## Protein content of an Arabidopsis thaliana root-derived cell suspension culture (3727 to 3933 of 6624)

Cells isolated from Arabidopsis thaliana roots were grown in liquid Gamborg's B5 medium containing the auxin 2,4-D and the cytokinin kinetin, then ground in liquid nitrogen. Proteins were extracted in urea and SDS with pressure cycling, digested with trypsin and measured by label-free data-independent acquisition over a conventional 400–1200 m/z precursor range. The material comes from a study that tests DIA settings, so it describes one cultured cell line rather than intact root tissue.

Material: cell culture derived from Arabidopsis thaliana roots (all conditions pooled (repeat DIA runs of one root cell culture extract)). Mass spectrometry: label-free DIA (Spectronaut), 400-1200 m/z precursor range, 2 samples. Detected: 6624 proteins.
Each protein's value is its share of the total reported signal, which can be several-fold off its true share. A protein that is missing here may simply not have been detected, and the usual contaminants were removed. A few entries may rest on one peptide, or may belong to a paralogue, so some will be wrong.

| rank | gene | name | abundance (ppm) |
| --- | --- | --- | --- |
| 3727 | ULP2B | Probable ubiquitin-like-specific protease 2B | 40 |
| 3728 | MOS1 | Protein MODIFIER OF SNC1 1 | 40 |
| 3729 | FOLD1 | Bifunctional protein FolD 1, mitochondrial | 40 |
| 3730 | DHDPS1 | 4-hydroxy-tetrahydrodipicolinate synthase 1, chloroplastic | 40 |
| 3731 | RPI1 | Probable ribose-5-phosphate isomerase 1 | 40 |
| 3732 | RBL15 | Rhomboid-like protein 15 | 40 |
| 3733 | RABB1B | Ras-related protein RABB1b | 40 |
| 3734 | At1g05720 | Selenoprotein F | 40 |
| 3735 | NANA | Aspartic proteinase NANA, chloroplast | 40 |
| 3736 | PI4KA1 | Phosphatidylinositol 4-kinase alpha 1 | 40 |
| 3737 | NATA1 | L-ornithine N5-acetyltransferase NATA1 | 40 |
| 3738 | TGD4 | Protein TRIGALACTOSYLDIACYLGLYCEROL 4, chloroplastic | 40 |
| 3739 | MFDX2 | Adrenodoxin-like protein 2, mitochondrial | 40 |
| 3740 | At3g02220 | Small acidic-like protein | 40 |
| 3741 | IMP1B | Mitochondrial ATP-independent inner membrane protease subunit 2 | 40 |
| 3742 | At5g27330 | (thale cress) hypothetical protein | 40 |
| 3743 | HP30-1 | Chloroplastic import inner membrane translocase subunit HP30-1 | 40 |
| 3744 | At2g39410 | Serine aminopeptidase S33 domain-containing protein | 40 |
| 3745 | CBSCBS2 | SNF1-related protein kinase regulatory subunit gamma-1-like | 40 |
| 3746 | At5g48335 | At5g48335 | 40 |
| 3747 | AT3G54200.1 |  | 40 |
| 3748 | At2g06500 | Ac-like transposase | 40 |
| 3749 | TAP46 | PP2A regulatory subunit TAP46 | 40 |
| 3750 | At3g60340 | Palmitoyl-protein thioesterase 1 | 40 |
| 3751 | RH51 | DEAD-box ATP-dependent RNA helicase 51 | 40 |
| 3752 | DOF2.5 | Dof zinc finger protein DOF2.5 | 40 |
| 3753 | At5g65950 | Uncharacterized protein At5g65950 | 40 |
| 3754 | At1g30730 | Berberine bridge enzyme-like 11 | 40 |
| 3755 | At1g07080 | At1g07080/F10K1_15 | 40 |
| 3756 | RH14 | DEAD-box ATP-dependent RNA helicase 14 | 40 |
| 3757 | At1g59600 | ZCW7 | 40 |
| 3758 | At4g21110 | AT4g21110/F7J7_50 | 40 |
| 3759 | At5g52580 | TBC1 domain family member 15 | 40 |
| 3760 | At3g11800 | (thale cress) hypothetical protein | 40 |
| 3761 | At4g01290 | Uncharacterized protein At4g01290 | 40 |
| 3762 | At3g05570 | At3g05570 | 40 |
| 3763 | At5g15750 | U3 small nucleolar ribonucleoprotein protein IMP3 | 39 |
| 3764 | At1g69340 | (thale cress) hypothetical protein | 39 |
| 3765 | At5g08100 | Isoaspartyl peptidase/L-asparaginase 1 | 39 |
| 3766 | AHL2 | AT-hook motif nuclear-localized protein 2 | 39 |
| 3767 | ECHIA | Probable enoyl-CoA hydratase 1, peroxisomal | 39 |
| 3768 | SAM2 | S-adenosylmethionine synthase 2 | 39 |
| 3769 | PBL16 | Probable serine/threonine-protein kinase PBL16 | 39 |
| 3770 | CBP60C | Calmodulin-binding protein 60 C | 39 |
| 3771 | AT1G23490.1 |  | 39 |
| 3772 | At2g47680 | DExH-box ATP-dependent RNA helicase DExH8 | 39 |
| 3773 | PES | Pescadillo homolog | 39 |
| 3774 | CYP18-1 | Peptidyl-prolyl cis-trans isomerase CYP18-1 | 39 |
| 3775 | AGD5 | ADP-ribosylation factor GTPase-activating protein AGD5 | 39 |
| 3776 | At1g11090 | (thale cress) hypothetical protein | 39 |
| 3777 | At2g16710 | Iron-sulfur assembly protein IscA-like 1, mitochondrial | 39 |
| 3778 | At5g58410 | E3 ubiquitin-protein ligase listerin | 39 |
| 3779 | CYP89A2 | Cytochrome P450 89A2 | 39 |
| 3780 | GPP1 | (DL)-glycerol-3-phosphatase 1, mitochondrial | 39 |
| 3781 | ABCG37 | ABC transporter G family member 37 | 39 |
| 3782 | At1g68300 | (thale cress) hypothetical protein | 39 |
| 3783 | At2g33585 | Subtilisin-like protease | 39 |
| 3784 | At3g26410 | Uncharacterized protein At3g26410 | 39 |
| 3785 | UGT79B2 | UDP-glycosyltransferase 79B2 | 39 |
| 3786 | CYFBP | Fructose-1,6-bisphosphatase, cytosolic | 39 |
| 3787 | ENP1 | Bystin | 39 |
| 3788 | CARK1 | Receptor-like cytoplasmic kinase 1 | 39 |
| 3789 | ATG18H | Autophagy-related protein 18h | 39 |
| 3790 | GRXC1 | Glutaredoxin-C1 | 39 |
| 3791 | KIN10 | SNF1-related protein kinase catalytic subunit alpha KIN10 | 39 |
| 3792 | At1g71840 | Transducin family protein / WD-40 repeat family protein | 39 |
| 3793 | AT1G50520.1 |  | 39 |
| 3794 | PRA1B1 | PRA1 family protein B1 | 39 |
| 3795 | NUP214 | Nuclear pore complex protein NUP214 | 39 |
| 3796 | SUN2 | SUN domain-containing protein 2 | 39 |
| 3797 | NCBP | Eukaryotic translation initiation factor NCBP | 39 |
| 3798 | PEX11C | Peroxisomal membrane protein 11C | 39 |
| 3799 | At4g33760 | Aspartate--tRNA ligase, chloroplastic/mitochondrial | 39 |
| 3800 | At3g02710 | ARM repeat superfamily protein | 39 |
| 3801 | ATR1 | NADPH--cytochrome P450 reductase 1 | 39 |
| 3802 | CPK1 | Calcium-dependent protein kinase 1 | 39 |
| 3803 | At1g79260 | Peroxynitrite isomerase Rv2717c | 39 |
| 3804 | HISN5A | Imidazoleglycerol-phosphate dehydratase 1, chloroplastic | 39 |
| 3805 | CSLD3 | Cellulose synthase-like protein D3 | 39 |
| 3806 | CM2 | Chorismate mutase 2 | 39 |
| 3807 | UGT80A2 | Sterol 3-beta-glucosyltransferase UGT80A2 | 39 |
| 3808 | JAL20 | Jacalin-related lectin 20 | 39 |
| 3809 | At1g26750 | Small ribosomal subunit protein mS23 | 39 |
| 3810 | At3g47010 | Glycosyl hydrolase family protein | 39 |
| 3811 | GLTP1 | Glycolipid transfer protein 1 | 39 |
| 3812 | At2g02400 | NAD(P)-binding Rossmann-fold superfamily protein | 39 |
| 3813 | SBT1.5 | Subtilisin-like protease SBT1.5 | 39 |
| 3814 | FREE1 | Protein FREE1 | 39 |
| 3815 | MSRB3 | Peptide methionine sulfoxide reductase B3 | 39 |
| 3816 | At1g71950 | Inhibitor I9 domain-containing protein | 39 |
| 3817 | TOL3 | TOM1-like protein 3 | 39 |
| 3818 | At1g63780 | Putative U3 small nucleolar ribonucleoprotein | 39 |
| 3819 | NF-YB11 | DNA polymerase II subunit B4 | 39 |
| 3820 | NAA20 | N-terminal acetyltransferase B complex catalytic subunit NAA20 | 39 |
| 3821 | VPS24-1 | Vacuolar protein sorting-associated protein 24 homolog 1 | 39 |
| 3822 | At5g27430 | Signal peptidase complex subunit 3B | 38 |
| 3823 | HOS15 | WD40 repeat-containing protein HOS15 | 38 |
| 3824 | ARAC3 | Rac-like GTP-binding protein ARAC3 | 38 |
| 3825 | At1g16860 | Uncharacterized membrane protein At1g16860 | 38 |
| 3826 | AT4G16060.1 |  | 38 |
| 3827 | RWA4/RWA3/RWA1 | Protein REDUCED WALL ACETYLATION 4 | 38 |
| 3828 | SAC8 | Phosphoinositide phosphatase SAC8 | 38 |
| 3829 | D2HGDH | D-2-hydroxyglutarate dehydrogenase, mitochondrial | 38 |
| 3830 | At3g16190 | Probable inactive nicotinamidase At3g16190 | 38 |
| 3831 | AT5G03880.1 |  | 38 |
| 3832 | HCC2 | Protein SCO1 homolog 2, mitochondrial | 38 |
| 3833 | At3g11560 | Uncharacterized protein At3g11560 | 38 |
| 3834 | MAEA | Protein MAEA homolog | 38 |
| 3835 | GMII | Alpha-mannosidase 2 | 38 |
| 3836 | RAD52-2 | DNA repair RAD52-like protein 2, chloroplastic | 38 |
| 3837 | SKP1B | SKP1-like protein 1B | 38 |
| 3838 | IQD32 | Protein IQ-DOMAIN 32 | 38 |
| 3839 | At5g14790 | TOG domain-containing protein | 38 |
| 3840 | At2g36885 | Expressed protein | 38 |
| 3841 | UBP1A | Oligouridylate-binding protein 1A | 38 |
| 3842 | At2g42230 | TBCC domain-containing protein 1 | 38 |
| 3843 | PDAT1 | Phospholipid:diacylglycerol acyltransferase 1 | 38 |
| 3844 | At1g62010 | Mitochondrial transcription termination factor family protein | 38 |
| 3845 | At1g70190 | F20P5.9 protein | 38 |
| 3846 | TFCE | Tubulin-folding cofactor E | 38 |
| 3847 | AT4G36420.1 |  | 38 |
| 3848 | RBG6 | Small ribosomal subunit protein mS86 | 38 |
| 3849 | AT3G12915.1 |  | 38 |
| 3850 | At5g61240 | Cf-5 disease resistance protein-like | 38 |
| 3851 | PRMT10 | Protein arginine N-methyltransferase PRMT10 | 38 |
| 3852 | At2g17060 | ADP-ribosyl cyclase/cyclic ADP-ribose hydrolase | 38 |
| 3853 | FTSH10 | ATP-dependent zinc metalloprotease FTSH 10, mitochondrial | 38 |
| 3854 | RBOHD | Respiratory burst oxidase homolog protein D | 38 |
| 3855 | SRG1 | Protein SRG1 | 38 |
| 3856 | RPL34C | Large ribosomal subunit protein eL34x | 38 |
| 3857 | RPP3A | Large ribosomal subunit protein P3z | 38 |
| 3858 | WRKY57 | Probable WRKY transcription factor 57 | 38 |
| 3859 | At5g57120 | Srp40 C-terminal domain-containing protein | 38 |
| 3860 | ADS2 | Delta-9 acyl-lipid desaturase 2 | 38 |
| 3861 | FDM2 | Factor of DNA methylation 2 | 38 |
| 3862 | At5g18420 | CCR4-NOT transcription complex subunit 11 | 38 |
| 3863 | AHL4 | AT-hook motif nuclear-localized protein 4 | 38 |
| 3864 | KOR2 | Endoglucanase 7 | 38 |
| 3865 | At4g26310 | Elongation factor P (EF-P) family protein | 38 |
| 3866 | AMC5 | Metacaspase-5 | 38 |
| 3867 | AT5G17900.1 |  | 38 |
| 3868 | At3g61260 | Uncharacterized protein At3g61260 | 38 |
| 3869 | At1g14060 | (thale cress) hypothetical protein | 38 |
| 3870 | DOT2 | SART-1 family protein DOT2 | 38 |
| 3871 | BGLU42 | Beta-glucosidase 42 | 38 |
| 3872 | At3g21540 | Putative WD-repeat protein | 38 |
| 3873 | CYCT1-5 | Cyclin-T1-5 | 38 |
| 3874 | At1g47820 | (thale cress) hypothetical protein | 38 |
| 3875 | ENO3 | Cytosolic enolase 3 | 38 |
| 3876 | At1g07210 | Small ribosomal subunit protein bS18c | 38 |
| 3877 | At1g52540 | non-specific serine/threonine protein kinase | 38 |
| 3878 | At1g12380 | DUF7963 domain-containing protein | 38 |
| 3879 | HDA5 | Histone deacetylase 5 | 38 |
| 3880 | AT3G45230.1 |  | 37 |
| 3881 | CPK4 | Calcium-dependent protein kinase 4 | 37 |
| 3882 | HOL2 | Probable thiol methyltransferase 1 | 37 |
| 3883 | RID2 | 18S rRNA (guanine-N(7))-methyltransferase RID2 | 37 |
| 3884 | SAE1A | SUMO-activating enzyme subunit 1A | 37 |
| 3885 | IBR5 | Protein-tyrosine-phosphatase IBR5 | 37 |
| 3886 | BZIP16 | bZIP transcription factor 16 | 37 |
| 3887 | At4g16563 | Probable aspartyl protease At4g16563 | 37 |
| 3888 | MBF1B | Multiprotein-bridging factor 1b | 37 |
| 3889 | UGD3 | UDP-glucose 6-dehydrogenase 3 | 37 |
| 3890 | CCaP1 | Cytosolic calcium-binding protein 1 | 37 |
| 3891 | At1g61670 | Lung seven transmembrane receptor family protein | 37 |
| 3892 | CLPX1 | CLP protease regulatory subunit CLPX1, mitochondrial | 37 |
| 3893 | At1g28580 | GDSL esterase/lipase At1g28580 | 37 |
| 3894 | FDM1 | Factor of DNA methylation 1 | 37 |
| 3895 | At1g73650 | Steroid 5-alpha reductase C-terminal domain-containing protein | 37 |
| 3896 | At4g19150 | Ankyrin repeat family protein | 37 |
| 3897 | SBT4.12 | Subtilisin-like protease SBT4.12 | 37 |
| 3898 | At5g63440 | UPF0235 protein At5g63440 | 37 |
| 3899 | At2g04940 | Phospholipid scramblase | 37 |
| 3900 | P4H7 | Probable prolyl 4-hydroxylase 7 | 37 |
| 3901 | At3g25150 | AT3g25150/MJL12_9 | 37 |
| 3902 | At2g31340 | Emb1381 | 37 |
| 3903 | NRPB8A/NRPB8B | DNA-directed RNA polymerases II and V subunit 8A | 37 |
| 3904 | CBSCBSPB1 | CBS domain-containing protein CBSCBSPB1 | 37 |
| 3905 | RH40 | DEAD-box ATP-dependent RNA helicase 40 | 37 |
| 3906 | AHL7 | AT-hook motif nuclear-localized protein 7 | 37 |
| 3907 | UBP8 | Ubiquitin carboxyl-terminal hydrolase 8 | 37 |
| 3908 | TDX | TPR repeat-containing thioredoxin TDX | 37 |
| 3909 | GSTU4 | Glutathione S-transferase U4 | 37 |
| 3910 | GPA1 | Guanine nucleotide-binding protein alpha-1 subunit | 37 |
| 3911 | At1g65030 | At1g65030 | 37 |
| 3912 | SHH2 | Protein SAWADEE HOMEODOMAIN HOMOLOG 2 | 37 |
| 3913 | ACA1 | Calcium-transporting ATPase 1 | 37 |
| 3914 | At5g58100 | Transmembrane protein | 37 |
| 3915 | At1g10865 | Cytochrome C oxidase assembly factor | 37 |
| 3916 | ACER | Alkaline ceramidase | 37 |
| 3917 | At3g17160 | At3g17160 | 37 |
| 3918 | XTH20 | Xyloglucan endotransglucosylase/hydrolase protein 20 | 37 |
| 3919 | PFP-BETA2 | Pyrophosphate--fructose 6-phosphate 1-phosphotransferase subunit beta 2 | 37 |
| 3920 | At1g22660 | Polynucleotide adenylyltransferase family protein | 37 |
| 3921 | RLP30 | Receptor-like protein 30 | 37 |
| 3922 | At4g32930 | Uncharacterized protein | 37 |
| 3923 | At1g06900 | Nardilysin-like | 37 |
| 3924 | At3g09890 | (thale cress) hypothetical protein | 37 |
| 3925 | TRS130 | Trafficking protein particle complex II-specific subunit 130 homolog | 37 |
| 3926 | At1g09490 | NAD-dependent epimerase/dehydratase domain-containing protein | 37 |
| 3927 | At1g43560 | Thioredoxin Y2, chloroplastic | 37 |
| 3928 | JAL41 | Jacalin-related lectin 41 | 37 |
| 3929 | TGD1 | Protein TRIGALACTOSYLDIACYLGLYCEROL 1, chloroplastic | 37 |
| 3930 | At2g30930 | Expressed protein | 37 |
| 3931 | RPP2C | Large ribosomal subunit protein P2x | 37 |
| 3932 | At1g43690 | Uncharacterized protein At1g43690 | 37 |
| 3933 | CHY1 | 3-hydroxyisobutyryl-CoA hydrolase 1 | 37 |